# Protein composition of mouse gastrocnemius muscle after spaceflight under artificial 1 g (1 to 283 of 567)

Male C57BL/6J mice were flown to the International Space Station and housed in the Kibo module on a centrifuge that produced artificial Earth-level gravity. These animals serve as the gravity-matched control for mice kept in microgravity on the same flight. The gastrocnemius is a large, mostly fast-twitch calf muscle that loses mass when the hindlimbs are unloaded.

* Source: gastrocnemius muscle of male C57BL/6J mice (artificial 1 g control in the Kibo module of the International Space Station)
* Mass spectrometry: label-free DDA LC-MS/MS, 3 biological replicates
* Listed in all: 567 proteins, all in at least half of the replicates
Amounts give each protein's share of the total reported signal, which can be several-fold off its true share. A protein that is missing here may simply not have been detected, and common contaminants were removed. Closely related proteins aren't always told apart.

{"Gene": "Ckm", "Description": "Creatine kinase M-type", "Amount (%)": 22}
{"Gene": "Gapdh", "Description": "Glyceraldehyde-3-phosphate dehydrogenase", "Amount (%)": 5.6}
{"Gene": "Aldoa", "Description": "Fructose-bisphosphate aldolase A", "Amount (%)": 5.5}
{"Gene": "Myh4", "Description": "Myosin-4", "Amount (%)": 5}
{"Gene": "Acta1", "Description": "Actin, alpha skeletal muscle", "Amount (%)": 4.9}
{"Gene": "Myl1/Plcl1", "Description": "Myosin light chain 1/3, skeletal muscle isoform", "Amount (%)": 4.1}
{"Gene": "Pygm", "Description": "Glycogen phosphorylase, muscle form", "Amount (%)": 3.4}
{"Gene": "Atp2a1", "Description": "Sarcoplasmic/endoplasmic reticulum calcium ATPase 1", "Amount (%)": 3.1}
{"Gene": "Tpm1", "Description": "Tropomyosin alpha-1 chain", "Amount (%)": 2.8}
{"Gene": "Eno3", "Description": "Beta-enolase", "Amount (%)": 2.4}
{"Gene": "Pkm", "Description": "Pyruvate kinase PKM", "Amount (%)": 2.4}
{"Gene": "Mybpc2", "Description": "Myosin-binding protein C, fast-type", "Amount (%)": 1.9}
{"Gene": "Actn3", "Description": "Alpha-actinin-3", "Amount (%)": 1.7}
{"Gene": "Ca3", "Description": "Carbonic anhydrase 3", "Amount (%)": 1.5}
{"Gene": "Ldha", "Description": "L-lactate dehydrogenase A chain", "Amount (%)": 1.4}
{"Gene": "Tnnt3", "Description": "Troponin T, fast skeletal muscle", "Amount (%)": 1.4}
{"Gene": "Alb", "Description": "Albumin", "Amount (%)": 1.4}
{"Gene": "Ttn", "Description": "Titin", "Amount (%)": 1.4}
{"Gene": "Tnni2", "Description": "Troponin I, fast skeletal muscle", "Amount (%)": 1.3}
{"Gene": "Pvalb", "Description": "Parvalbumin alpha", "Amount (%)": 1.1}
{"Gene": "Tpi1", "Description": "Triosephosphate isomerase", "Amount (%)": 1}
{"Gene": "Pgam2", "Description": "Phosphoglycerate mutase 2", "Amount (%)": 0.85}
{"Gene": "Tpm2", "Description": "Tropomyosin beta chain", "Amount (%)": 0.84}
{"Gene": "Tnnc2", "Description": "Troponin C, skeletal muscle", "Amount (%)": 0.84}
{"Gene": "Casq1", "Description": "Calsequestrin-1", "Amount (%)": 0.75}
{"Gene": "Pgk1", "Description": "Phosphoglycerate kinase 1", "Amount (%)": 0.71}
{"Gene": "Atp5f1b", "Description": "ATP synthase F(1) complex catalytic subunit beta, mitochondrial", "Amount (%)": 0.57}
{"Gene": "Ldb3", "Description": "LIM domain-binding protein 3", "Amount (%)": 0.56}
{"Gene": "Gpi", "Description": "Glucose-6-phosphate isomerase", "Amount (%)": 0.55}
{"Gene": "Ak1", "Description": "Adenylate kinase isoenzyme 1", "Amount (%)": 0.5}
{"Gene": "Myoz1", "Description": "Myozenin-1", "Amount (%)": 0.43}
{"Gene": "Myom1", "Description": "Myomesin-1", "Amount (%)": 0.43}
{"Gene": "Myh1", "Description": "Myosin-1", "Amount (%)": 0.36}
{"Gene": "Actn2", "Description": "Alpha-actinin-2", "Amount (%)": 0.36}
{"Gene": "Aco2", "Description": "Aconitate hydratase, mitochondrial", "Amount (%)": 0.33}
{"Gene": "Mdh2", "Description": "Malate dehydrogenase, mitochondrial", "Amount (%)": 0.31}
{"Gene": "Pgm1/Pgm5", "Description": "Phosphoglucomutase-1", "Amount (%)": 0.29}
{"Gene": "Pfkm", "Description": "ATP-dependent 6-phosphofructokinase, muscle type", "Amount (%)": 0.28}
{"Gene": "Des", "Description": "Desmin", "Amount (%)": 0.23}
{"Gene": "Atp5f1a", "Description": "ATP synthase F(1) complex subunit alpha, mitochondrial", "Amount (%)": 0.22}
{"Gene": "Hba", "Description": "Hemoglobin subunit alpha", "Amount (%)": 0.21}
{"Gene": "Eef1a2", "Description": "Elongation factor 1-alpha 2", "Amount (%)": 0.2}
{"Gene": "Vdac1", "Description": "Non-selective voltage-gated ion channel VDAC1", "Amount (%)": 0.2}
{"Gene": "Gpd1", "Description": "Glycerol-3-phosphate dehydrogenase [NAD(+)], cytoplasmic", "Amount (%)": 0.19}
{"Gene": "Hbb-b1", "Description": "Hemoglobin subunit beta-1", "Amount (%)": 0.19}
{"Gene": "Mybph", "Description": "Myosin-binding protein H", "Amount (%)": 0.19}
{"Gene": "Actb", "Description": "Actin, cytoplasmic 1", "Amount (%)": 0.18}
{"Gene": "Ckmt2", "Description": "Creatine kinase S-type, mitochondrial", "Amount (%)": 0.17}
{"Gene": "Srl", "Description": "Sarcalumenin", "Amount (%)": 0.17}
{"Gene": "Mdh1", "Description": "Malate dehydrogenase, cytoplasmic", "Amount (%)": 0.16}
{"Gene": "Myo3a", "Description": "Myosin-IIIa", "Amount (%)": 0.15}
{"Gene": "Park7", "Description": "Parkinson disease protein 7 homolog", "Amount (%)": 0.15}
{"Gene": "Myh8", "Description": "Myosin-8", "Amount (%)": 0.14}
{"Gene": "Actc1", "Description": "Actin, alpha cardiac muscle 1", "Amount (%)": 0.14}
{"Gene": "Ampd1", "Description": "AMP deaminase 1", "Amount (%)": 0.14}
{"Gene": "Eno1", "Description": "Alpha-enolase", "Amount (%)": 0.12}
{"Gene": "Got1", "Description": "Aspartate aminotransferase, cytoplasmic", "Amount (%)": 0.12}
{"Gene": "Mb", "Description": "Myoglobin", "Amount (%)": 0.11}
{"Gene": "Hspa8", "Description": "Heat shock cognate 71 kDa protein", "Amount (%)": 0.1}
{"Gene": "Pebp1", "Description": "Phosphatidylethanolamine-binding protein 1", "Amount (%)": 0.1}
{"Gene": "Cs", "Description": "Citrate synthase, mitochondrial", "Amount (%)": 0.099}
{"Gene": "Ndrg2", "Description": "Protein NDRG2", "Amount (%)": 0.096}
{"Gene": "Adss1", "Description": "Adenylosuccinate synthetase isozyme 1", "Amount (%)": 0.094}
{"Gene": "Slc25a4", "Description": "ADP/ATP translocase 1", "Amount (%)": 0.093}
{"Gene": "Uqcrc1", "Description": "Cytochrome b-c1 complex subunit 1, mitochondrial", "Amount (%)": 0.092}
{"Gene": "Pdlim5", "Description": "PDZ and LIM domain protein 5", "Amount (%)": 0.087}
{"Gene": "Myot", "Description": "Myotilin", "Amount (%)": 0.084}
{"Gene": "Flnc", "Description": "Filamin-C", "Amount (%)": 0.083}
{"Gene": "Got2", "Description": "Aspartate aminotransferase, mitochondrial", "Amount (%)": 0.081}
{"Gene": "Pdlim7", "Description": "PDZ and LIM domain protein 7", "Amount (%)": 0.08}
{"Gene": "Tf", "Description": "Serotransferrin", "Amount (%)": 0.079}
{"Gene": "Fhl1", "Description": "Four and a half LIM domains protein 1", "Amount (%)": 0.078}
{"Gene": "Ugp2", "Description": "UTP--glucose-1-phosphate uridylyltransferase", "Amount (%)": 0.072}
{"Gene": "Myl3", "Description": "Myosin light chain 3", "Amount (%)": 0.071}
{"Gene": "Myh7", "Description": "Myosin-7", "Amount (%)": 0.065}
{"Gene": "Apobec2", "Description": "C->U-editing enzyme APOBEC-2", "Amount (%)": 0.064}
{"Gene": "Gys1", "Description": "Glycogen [starch] synthase, muscle", "Amount (%)": 0.064}
{"Gene": "Capza2", "Description": "F-actin-capping protein subunit alpha-2", "Amount (%)": 0.063}
{"Gene": "Nme2", "Description": "Nucleoside diphosphate kinase B", "Amount (%)": 0.06}
{"Gene": "Rtn2", "Description": "Reticulon-2", "Amount (%)": 0.056}
{"Gene": "Eef2", "Description": "Elongation factor 2", "Amount (%)": 0.055}
{"Gene": "Etfa", "Description": "Electron transfer flavoprotein subunit alpha, mitochondrial", "Amount (%)": 0.055}
{"Gene": "Fh", "Description": "Fumarate hydratase, mitochondrial", "Amount (%)": 0.053}
{"Gene": "Bin1", "Description": "Myc box-dependent-interacting protein 1", "Amount (%)": 0.051}
{"Gene": "Idh3a", "Description": "Isocitrate dehydrogenase [NAD] subunit alpha, mitochondrial", "Amount (%)": 0.048}
{"Gene": "Capzb", "Description": "F-actin-capping protein subunit beta", "Amount (%)": 0.048}
{"Gene": "Hadha", "Description": "Trifunctional enzyme subunit alpha, mitochondrial", "Amount (%)": 0.048}
{"Gene": "Etfb", "Description": "Electron transfer flavoprotein subunit beta", "Amount (%)": 0.047}
{"Gene": "Vcp/Afg2a", "Description": "Transitional endoplasmic reticulum ATPase", "Amount (%)": 0.046}
{"Gene": "Prdx1/Prdx4", "Description": "Peroxiredoxin-1", "Amount (%)": 0.045}
{"Gene": "Tpm3", "Description": "Tropomyosin alpha-3 chain", "Amount (%)": 0.045}
{"Gene": "Atp5pd", "Description": "ATP synthase peripheral stalk subunit d, mitochondrial", "Amount (%)": 0.044}
{"Gene": "Ndufa4", "Description": "Cytochrome c oxidase subunit NDUFA4", "Amount (%)": 0.042}
{"Gene": "Myl2", "Description": "Myosin regulatory light chain 2, ventricular/cardiac muscle isoform", "Amount (%)": 0.041}
{"Gene": "Ywhag", "Description": "14-3-3 protein gamma", "Amount (%)": 0.041}
{"Gene": "Ogdh", "Description": "2-oxoglutarate dehydrogenase complex component E1", "Amount (%)": 0.041}
{"Gene": "Dld", "Description": "Dihydrolipoyl dehydrogenase, mitochondrial", "Amount (%)": 0.04}
{"Gene": "Fmod", "Description": "Fibromodulin", "Amount (%)": 0.04}
{"Gene": "Cox6b1", "Description": "Cytochrome c oxidase subunit 6B1", "Amount (%)": 0.04}
{"Gene": "Pdhb", "Description": "Pyruvate dehydrogenase E1 component subunit beta, mitochondrial", "Amount (%)": 0.039}
{"Gene": "Gstm1", "Description": "Glutathione S-transferase Mu 1", "Amount (%)": 0.037}
{"Gene": "Ywhae", "Description": "14-3-3 protein epsilon", "Amount (%)": 0.036}
{"Gene": "Plec", "Description": "Plectin", "Amount (%)": 0.035}
{"Gene": "Smyd1", "Description": "Histone-lysine N-methyltransferase Smyd1", "Amount (%)": 0.033}
{"Gene": "Akr1b1", "Description": "Aldo-keto reductase family 1 member B1", "Amount (%)": 0.033}
{"Gene": "Hspb1", "Description": "Heat shock protein beta-1", "Amount (%)": 0.033}
{"Gene": "Cox5a", "Description": "Cytochrome c oxidase subunit 5A, mitochondrial", "Amount (%)": 0.033}
{"Gene": "Sypl2", "Description": "Synaptophysin-like protein 2", "Amount (%)": 0.032}
{"Gene": "Sdha", "Description": "Succinate dehydrogenase [ubiquinone] flavoprotein subunit, mitochondrial", "Amount (%)": 0.032}
{"Gene": "Idh2/Sec31b", "Description": "Isocitrate dehydrogenase [NADP], mitochondrial", "Amount (%)": 0.032}
{"Gene": "Cox4i1", "Description": "Cytochrome c oxidase subunit 4 isoform 1, mitochondrial", "Amount (%)": 0.032}
{"Gene": "Adsl", "Description": "Adenylosuccinate lyase", "Amount (%)": 0.031}
{"Gene": "Phkb", "Description": "Phosphorylase b kinase regulatory subunit beta", "Amount (%)": 0.031}
{"Gene": "Serpina3k/Serpina3m", "Description": "Serine protease inhibitor A3K", "Amount (%)": 0.031}
{"Gene": "Cfl2", "Description": "Cofilin-2", "Amount (%)": 0.031}
{"Gene": "Serpinb6", "Description": "Serpin B6", "Amount (%)": 0.031}
{"Gene": "Phka1/Phka2", "Description": "Phosphorylase b kinase regulatory subunit alpha, skeletal muscle isoform", "Amount (%)": 0.03}
{"Gene": "Gyg1", "Description": "Glycogenin-1", "Amount (%)": 0.03}
{"Gene": "Hsp90ab1/Trap1", "Description": "Heat shock protein HSP 90-beta", "Amount (%)": 0.029}
{"Gene": "Sucla2", "Description": "Succinate--CoA ligase [ADP-forming] subunit beta, mitochondrial", "Amount (%)": 0.029}
{"Gene": "Uqcrc2", "Description": "Cytochrome b-c1 complex subunit 2, mitochondrial", "Amount (%)": 0.028}
{"Gene": "Anxa6", "Description": "Annexin A6", "Amount (%)": 0.028}
{"Gene": "Col1a1", "Description": "Collagen alpha-1(I) chain", "Amount (%)": 0.027}
{"Gene": "Acyp2", "Description": "Acylphosphatase-2", "Amount (%)": 0.027}
{"Gene": "Pdlim3", "Description": "PDZ and LIM domain protein 3", "Amount (%)": 0.026}
{"Gene": "Synpo2", "Description": "Synaptopodin-2", "Amount (%)": 0.026}
{"Gene": "Hadhb", "Description": "Trifunctional enzyme subunit beta, mitochondrial", "Amount (%)": 0.026}
{"Gene": "Pdha1", "Description": "Pyruvate dehydrogenase E1 component subunit alpha, somatic form, mitochondrial", "Amount (%)": 0.026}
{"Gene": "Tuba4a", "Description": "Tubulin alpha-4A chain", "Amount (%)": 0.026}
{"Gene": "Cacna2d1", "Description": "Voltage-dependent calcium channel subunit alpha-2/delta-1", "Amount (%)": 0.026}
{"Gene": "Uqcrfs1", "Description": "Cytochrome b-c1 complex subunit Rieske, mitochondrial", "Amount (%)": 0.025}
{"Gene": "Arhgdia", "Description": "Rho GDP-dissociation inhibitor 1", "Amount (%)": 0.025}
{"Gene": "Gstp1", "Description": "Glutathione S-transferase P 1", "Amount (%)": 0.024}
{"Gene": "Ndufv1", "Description": "NADH dehydrogenase [ubiquinone] flavoprotein 1, mitochondrial", "Amount (%)": 0.024}
{"Gene": "Dcn", "Description": "Decorin", "Amount (%)": 0.023}
{"Gene": "Lgals1", "Description": "Galectin-1", "Amount (%)": 0.023}
{"Gene": "Ppia", "Description": "Peptidyl-prolyl cis-trans isomerase A", "Amount (%)": 0.023}
{"Gene": "Esd", "Description": "S-formylglutathione hydrolase", "Amount (%)": 0.023}
{"Gene": "Ldhb", "Description": "L-lactate dehydrogenase B chain", "Amount (%)": 0.022}
{"Gene": "Tmod4", "Description": "Tropomodulin-4", "Amount (%)": 0.021}
{"Gene": "Prdx2", "Description": "Peroxiredoxin-2", "Amount (%)": 0.021}
{"Gene": "Mtco2", "Description": "Cytochrome c oxidase subunit 2", "Amount (%)": 0.02}
{"Gene": "Uba1", "Description": "Ubiquitin-like modifier-activating enzyme 1", "Amount (%)": 0.02}
{"Gene": "Calm1", "Description": "Calmodulin-1", "Amount (%)": 0.02}
{"Gene": "Actn1", "Description": "Alpha-actinin-1", "Amount (%)": 0.019}
{"Gene": "Fabp4", "Description": "Fatty acid-binding protein, adipocyte", "Amount (%)": 0.019}
{"Gene": "Myoz3", "Description": "Myozenin-3", "Amount (%)": 0.019}
{"Gene": "Klhl41", "Description": "Kelch-like protein 41", "Amount (%)": 0.019}
{"Gene": "Myh3", "Description": "Myosin-3", "Amount (%)": 0.018}
{"Gene": "Cavin1", "Description": "Caveolae-associated protein 1", "Amount (%)": 0.018}
{"Gene": "Cyc1", "Description": "Cytochrome c1, heme protein, mitochondrial", "Amount (%)": 0.018}
{"Gene": "Cycs", "Description": "Cytochrome c, somatic", "Amount (%)": 0.018}
{"Gene": "Nipsnap2", "Description": "Protein NipSnap homolog 2", "Amount (%)": 0.017}
{"Gene": "Sod1", "Description": "Superoxide dismutase [Cu-Zn]", "Amount (%)": 0.017}
{"Gene": "Hk2/Marf1", "Description": "Hexokinase-2", "Amount (%)": 0.017}
{"Gene": "Atp5po", "Description": "ATP synthase peripheral stalk subunit OSCP, mitochondrial", "Amount (%)": 0.017}
{"Gene": "H2ac4", "Description": "Histone H2A type 1-B", "Amount (%)": 0.016}
{"Gene": "Atp5pf", "Description": "ATP synthase peripheral stalk subunit F6, mitochondrial", "Amount (%)": 0.016}
{"Gene": "Fbp2", "Description": "Fructose-1,6-bisphosphatase isozyme 2", "Amount (%)": 0.016}
{"Gene": "Idh3g", "Description": "Isocitrate dehydrogenase [NAD] subunit gamma 1, mitochondrial", "Amount (%)": 0.016}
{"Gene": "Slc25a12", "Description": "Electrogenic aspartate/glutamate antiporter SLC25A12, mitochondrial", "Amount (%)": 0.016}
{"Gene": "H4c1", "Description": "Histone H4", "Amount (%)": 0.016}
{"Gene": "Vdac3", "Description": "Non-selective voltage-gated ion channel VDAC3", "Amount (%)": 0.016}
{"Gene": "Adh5", "Description": "Alcohol dehydrogenase class-3", "Amount (%)": 0.016}
{"Gene": "Acaa2", "Description": "3-ketoacyl-CoA thiolase, mitochondrial", "Amount (%)": 0.016}
{"Gene": "Acadm", "Description": "Medium-chain specific acyl-CoA dehydrogenase, mitochondrial", "Amount (%)": 0.016}
{"Gene": "Acadvl", "Description": "Very long-chain specific acyl-CoA dehydrogenase, mitochondrial", "Amount (%)": 0.015}
{"Gene": "Acat1", "Description": "Acetyl-CoA acetyltransferase, mitochondrial", "Amount (%)": 0.015}
{"Gene": "Slc25a3", "Description": "Solute carrier family 25 member 3", "Amount (%)": 0.015}
{"Gene": "Cryab", "Description": "Alpha-crystallin B chain", "Amount (%)": 0.015}
{"Gene": "Ryr1", "Description": "Ryanodine receptor 1", "Amount (%)": 0.014}
{"Gene": "Rnh1", "Description": "Ribonuclease inhibitor", "Amount (%)": 0.014}
{"Gene": "Acadl", "Description": "Long-chain specific acyl-CoA dehydrogenase, mitochondrial", "Amount (%)": 0.014}
{"Gene": "Hadh", "Description": "Hydroxyacyl-coenzyme A dehydrogenase, mitochondrial", "Amount (%)": 0.014}
{"Gene": "Vdac2", "Description": "Non-selective voltage-gated ion channel VDAC2", "Amount (%)": 0.014}
{"Gene": "Me1", "Description": "NADP-dependent malic enzyme", "Amount (%)": 0.013}
{"Gene": "Col1a2", "Description": "Collagen alpha-2(I) chain", "Amount (%)": 0.013}
{"Gene": "Prdx3", "Description": "Thioredoxin-dependent peroxide reductase, mitochondrial", "Amount (%)": 0.013}
{"Gene": "Dlat", "Description": "Dihydrolipoyllysine-residue acetyltransferase component of pyruvate dehydrogenase complex, mitochondrial", "Amount (%)": 0.012}
{"Gene": "Eef1g", "Description": "Elongation factor 1-gamma", "Amount (%)": 0.012}
{"Gene": "Naca", "Description": "Nascent polypeptide-associated complex subunit alpha, muscle-specific form", "Amount (%)": 0.012}
{"Gene": "Ndufs1", "Description": "NADH-ubiquinone oxidoreductase 75 kDa subunit, mitochondrial", "Amount (%)": 0.012}
{"Gene": "Hspd1", "Description": "60 kDa heat shock protein, mitochondrial", "Amount (%)": 0.012}
{"Gene": "Obscn", "Description": "Obscurin", "Amount (%)": 0.012}
{"Gene": "Ppp2r1a", "Description": "Serine/threonine-protein phosphatase 2A 65 kDa regulatory subunit A alpha isoform", "Amount (%)": 0.012}
{"Gene": "Ndufa10", "Description": "NADH dehydrogenase [ubiquinone] 1 alpha subcomplex subunit 10, mitochondrial", "Amount (%)": 0.012}
{"Gene": "Hspb6", "Description": "Heat shock protein beta-6", "Amount (%)": 0.011}
{"Gene": "Atp5me", "Description": "ATP synthase F(0) complex subunit e, mitochondrial", "Amount (%)": 0.011}
{"Gene": "Tpt1", "Description": "Translationally-controlled tumor protein", "Amount (%)": 0.011}
{"Gene": "Apoa1", "Description": "Apolipoprotein A-I", "Amount (%)": 0.011}
{"Gene": "Ndufb9", "Description": "NADH dehydrogenase [ubiquinone] 1 beta subcomplex subunit 9", "Amount (%)": 0.01}
{"Gene": "Coq9", "Description": "Ubiquinone biosynthesis protein COQ9, mitochondrial", "Amount (%)": 0.01}
{"Gene": "Fabp3", "Description": "Fatty acid-binding protein, heart", "Amount (%)": 0.01}
{"Gene": "Sod2", "Description": "Superoxide dismutase [Mn], mitochondrial", "Amount (%)": 0.01}
{"Gene": "Mylk2/Mylk", "Description": "Myosin light chain kinase 2, skeletal/cardiac muscle", "Amount (%)": 0.01}
{"Gene": "Cmbl", "Description": "Carboxymethylenebutenolidase homolog", "Amount (%)": 0.01}
{"Gene": "Trim72", "Description": "Tripartite motif-containing protein 72", "Amount (%)": 0.01}
{"Gene": "Ndufv2", "Description": "NADH dehydrogenase [ubiquinone] flavoprotein 2, mitochondrial", "Amount (%)": 0.01}
{"Gene": "Lmna", "Description": "Prelamin-A/C", "Amount (%)": 0.01}
{"Gene": "Ybx3", "Description": "Y-box-binding protein 3", "Amount (%)": 0.01}
{"Gene": "Jph2", "Description": "Junctophilin-2", "Amount (%)": 0.0099}
{"Gene": "H2bc4", "Description": "Histone H2B type 1-C/E/G", "Amount (%)": 0.0098}
{"Gene": "Cox6c", "Description": "Cytochrome c oxidase subunit 6C", "Amount (%)": 0.0098}
{"Gene": "Eci1", "Description": "Enoyl-CoA delta isomerase 1, mitochondrial", "Amount (%)": 0.0098}
{"Gene": "Phkg1", "Description": "Phosphorylase b kinase gamma catalytic chain, skeletal muscle/heart isoform", "Amount (%)": 0.0098}
{"Gene": "Atp5pb", "Description": "ATP synthase peripheral stalk subunit b, mitochondrial", "Amount (%)": 0.0097}
{"Gene": "Eno2", "Description": "Gamma-enolase", "Amount (%)": 0.0097}
{"Gene": "Npepps", "Description": "Puromycin-sensitive aminopeptidase", "Amount (%)": 0.0094}
{"Gene": "Tigar", "Description": "Fructose-2,6-bisphosphatase TIGAR", "Amount (%)": 0.0094}
{"Gene": "Tubb4b/Tubb5/Tubb2a/…", "Description": "Tubulin beta-4B chain", "Amount (%)": 0.0094}
{"Gene": "Lum", "Description": "Lumican", "Amount (%)": 0.0092}
{"Gene": "Atp1a2", "Description": "Sodium/potassium-transporting ATPase subunit alpha-2", "Amount (%)": 0.0092}
{"Gene": "P4hb", "Description": "Protein disulfide-isomerase", "Amount (%)": 0.0092}
{"Gene": "Oxct1", "Description": "Succinyl-CoA:3-ketoacid coenzyme A transferase 1, mitochondrial", "Amount (%)": 0.0092}
{"Gene": "Atp5mk", "Description": "ATP synthase F(0) complex subunit k, mitochondrial", "Amount (%)": 0.0092}
{"Gene": "Dlst", "Description": "Dihydrolipoyllysine-residue succinyltransferase component of 2-oxoglutarate dehydrogenase complex, mitochondrial", "Amount (%)": 0.0089}
{"Gene": "Macrod1", "Description": "ADP-ribose glycohydrolase MACROD1", "Amount (%)": 0.0088}
{"Gene": "Hint1", "Description": "Adenosine 5'-monophosphoramidase HINT1", "Amount (%)": 0.0088}
{"Gene": "Eef1d", "Description": "Elongation factor 1-delta", "Amount (%)": 0.0081}
{"Gene": "Vcl", "Description": "Vinculin", "Amount (%)": 0.0079}
{"Gene": "Gmpr", "Description": "GMP reductase 1", "Amount (%)": 0.0078}
{"Gene": "Ndufs2", "Description": "NADH dehydrogenase [ubiquinone] iron-sulfur protein 2, mitochondrial", "Amount (%)": 0.0078}
{"Gene": "Ndufb10", "Description": "NADH dehydrogenase [ubiquinone] 1 beta subcomplex subunit 10", "Amount (%)": 0.0077}
{"Gene": "Prdx5", "Description": "Peroxiredoxin-5, mitochondrial", "Amount (%)": 0.0077}
{"Gene": "Aldh6a1", "Description": "Methylmalonate-semialdehyde/malonate-semialdehyde dehydrogenase [acylating], mitochondrial", "Amount (%)": 0.0076}
{"Gene": "Ppp2ca/Ppp2cb", "Description": "Serine/threonine-protein phosphatase 2A catalytic subunit alpha isoform", "Amount (%)": 0.0076}
{"Gene": "Gstm5", "Description": "Glutathione S-transferase Mu 5", "Amount (%)": 0.0075}
{"Gene": "Suclg1", "Description": "Succinate--CoA ligase [ADP/GDP-forming] subunit alpha, mitochondrial", "Amount (%)": 0.0075}
{"Gene": "Uqcrb", "Description": "Cytochrome b-c1 complex subunit 7", "Amount (%)": 0.0073}
{"Gene": "Dbi", "Description": "Acyl-CoA-binding protein", "Amount (%)": 0.0072}
{"Gene": "Prdx6", "Description": "Peroxiredoxin-6", "Amount (%)": 0.0072}
{"Gene": "Ivd", "Description": "Isovaleryl-CoA dehydrogenase, mitochondrial", "Amount (%)": 0.0072}
{"Gene": "Atp5mf", "Description": "ATP synthase F(0) complex subunit f, mitochondrial", "Amount (%)": 0.0072}
{"Gene": "Serpina1e", "Description": "Alpha-1-antitrypsin 1-5", "Amount (%)": 0.0068}
{"Gene": "Ttr", "Description": "Transthyretin", "Amount (%)": 0.0066}
{"Gene": "Sh3bgr", "Description": "SH3 domain-binding glutamic acid-rich protein", "Amount (%)": 0.0065}
{"Gene": "Atp5f1c", "Description": "ATP synthase F(1) complex subunit gamma, mitochondrial", "Amount (%)": 0.0064}
{"Gene": "Col12a1", "Description": "Collagen alpha-1(XII) chain", "Amount (%)": 0.0063}
{"Gene": "Fkbp1a", "Description": "Peptidyl-prolyl cis-trans isomerase FKBP1A", "Amount (%)": 0.0063}
{"Gene": "Pfn2", "Description": "Profilin-2", "Amount (%)": 0.0063}
{"Gene": "Prkar2a", "Description": "cAMP-dependent protein kinase type II-alpha regulatory subunit", "Amount (%)": 0.0062}
{"Gene": "Ndufs8", "Description": "NADH dehydrogenase [ubiquinone] iron-sulfur protein 8, mitochondrial", "Amount (%)": 0.0062}
{"Gene": "Aldh4a1", "Description": "Delta-1-pyrroline-5-carboxylate dehydrogenase, mitochondrial", "Amount (%)": 0.0061}
{"Gene": "Ndufa9", "Description": "NADH dehydrogenase [ubiquinone] 1 alpha subcomplex subunit 9, mitochondrial", "Amount (%)": 0.0061}
{"Gene": "Serpina1c", "Description": "Alpha-1-antitrypsin 1-3", "Amount (%)": 0.0061}
{"Gene": "Ube2d3", "Description": "Ubiquitin-conjugating enzyme E2 D3", "Amount (%)": 0.006}
{"Gene": "Tmod1", "Description": "Tropomodulin-1", "Amount (%)": 0.006}
{"Gene": "Grhpr", "Description": "Glyoxylate reductase/hydroxypyruvate reductase", "Amount (%)": 0.006}
{"Gene": "Atp1b2", "Description": "Sodium/potassium-transporting ATPase subunit beta-2", "Amount (%)": 0.006}
{"Gene": "Ndufv3", "Description": "NADH dehydrogenase [ubiquinone] flavoprotein 3, mitochondrial", "Amount (%)": 0.0059}
{"Gene": "Mpi", "Description": "Mannose-6-phosphate isomerase", "Amount (%)": 0.0059}
{"Gene": "Ppp1r3a", "Description": "Protein phosphatase 1 regulatory subunit 3A", "Amount (%)": 0.0059}
{"Gene": "Uqcr10", "Description": "Cytochrome b-c1 complex subunit 9", "Amount (%)": 0.0058}
{"Gene": "Hpx", "Description": "Hemopexin", "Amount (%)": 0.0058}
{"Gene": "Gdi2", "Description": "Rab GDP dissociation inhibitor beta", "Amount (%)": 0.0057}
{"Gene": "Hspa9", "Description": "Stress-70 protein, mitochondrial", "Amount (%)": 0.0057}
{"Gene": "Glo1", "Description": "Lactoylglutathione lyase", "Amount (%)": 0.0056}
{"Gene": "Nol3", "Description": "Nucleolar protein 3", "Amount (%)": 0.0056}
{"Gene": "Prelp", "Description": "Prolargin", "Amount (%)": 0.0056}
{"Gene": "Pfn1", "Description": "Profilin-1", "Amount (%)": 0.0056}
{"Gene": "Gpd2", "Description": "Glycerol-3-phosphate dehydrogenase, mitochondrial", "Amount (%)": 0.0055}
{"Gene": "Acads", "Description": "Short-chain specific acyl-CoA dehydrogenase, mitochondrial", "Amount (%)": 0.0055}
{"Gene": "Ywhaz", "Description": "14-3-3 protein zeta/delta", "Amount (%)": 0.0054}
{"Gene": "Ndufs3", "Description": "NADH dehydrogenase [ubiquinone] iron-sulfur protein 3, mitochondrial", "Amount (%)": 0.0053}
{"Gene": "Smpx", "Description": "Small muscular protein", "Amount (%)": 0.0052}
{"Gene": "Ahcy", "Description": "Adenosylhomocysteinase", "Amount (%)": 0.0052}
{"Gene": "Ube2v1", "Description": "Ubiquitin-conjugating enzyme E2 variant 1", "Amount (%)": 0.0051}
{"Gene": "Hspa4", "Description": "Heat shock 70 kDa protein 4", "Amount (%)": 0.005}
{"Gene": "Dnm1l", "Description": "Dynamin-1-like protein", "Amount (%)": 0.005}
{"Gene": "Gatd3", "Description": "Glutamine amidotransferase-like class 1 domain-containing protein 3, mitochondrial", "Amount (%)": 0.0047}
{"Gene": "Elob", "Description": "Elongin-B", "Amount (%)": 0.0047}
{"Gene": "Rps27a", "Description": "Ubiquitin-ribosomal protein eS31 fusion protein", "Amount (%)": 0.0047}
{"Gene": "Psma1", "Description": "Proteasome subunit alpha type-1", "Amount (%)": 0.0046}
{"Gene": "Nid1", "Description": "Nidogen-1", "Amount (%)": 0.0046}
{"Gene": "Pzp", "Description": "Pregnancy zone protein", "Amount (%)": 0.0046}
{"Gene": "Usp14", "Description": "Ubiquitin carboxyl-terminal hydrolase 14", "Amount (%)": 0.0046}
{"Gene": "Eprs1", "Description": "Bifunctional glutamate/proline--tRNA ligase", "Amount (%)": 0.0046}
{"Gene": "Eif4a2", "Description": "Eukaryotic initiation factor 4A-II", "Amount (%)": 0.0046}
{"Gene": "Hspa5", "Description": "Endoplasmic reticulum chaperone BiP", "Amount (%)": 0.0045}
{"Gene": "Qdpr", "Description": "Dihydropteridine reductase", "Amount (%)": 0.0045}
{"Gene": "Hspb2", "Description": "Heat shock protein beta-2", "Amount (%)": 0.0045}
{"Gene": "Myoz2", "Description": "Myozenin-2", "Amount (%)": 0.0045}
{"Gene": "Ahsg", "Description": "Alpha-2-HS-glycoprotein", "Amount (%)": 0.0045}

The list is led by creatine kinase M, glycolytic enzymes (Gapdh, Aldoa, Eno3, Pkm, Ldha), the calcium pump SERCA1 and parvalbumin, alongside fast-type contractile proteins such as Myh4, Tnnt3, Tnni2 and Actn3. This is typical of type IIb glycolytic fibres, and Myh4 ranks well above Myh1. Albumin and haemoglobin chains come from blood held in the tissue.